## Eukaryotic translation initiation factor 3 subunit C (A0A287RIC1) in Hordeum vulgare

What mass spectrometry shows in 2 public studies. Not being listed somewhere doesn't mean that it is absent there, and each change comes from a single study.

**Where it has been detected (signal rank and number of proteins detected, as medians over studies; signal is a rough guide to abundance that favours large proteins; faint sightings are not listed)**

* root tip  no. 540 of 3900 (1 study)
* root  no. 700 of 1900 (1 study)
* shoot  no. 800 of 1800 (1 study)

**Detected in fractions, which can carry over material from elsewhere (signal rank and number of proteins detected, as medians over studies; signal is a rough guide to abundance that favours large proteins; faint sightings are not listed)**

* root tip, chromosomes  no. 670 of 3400 (1 study)
* root tip, chromosome-depleted fraction  no. 760 of 4200 (1 study)